APZ42_029278, V-type proton ATPase subunit C in Daphnia magna [A0A164PT35]

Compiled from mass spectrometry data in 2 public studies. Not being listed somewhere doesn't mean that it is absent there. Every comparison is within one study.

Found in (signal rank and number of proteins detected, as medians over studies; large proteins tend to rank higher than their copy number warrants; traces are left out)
* gut [#420 of 5000 (1 study)]
* whole body [#700 of 4400 (1 study)]
* whole organism [#630 of 2300 (1 study)]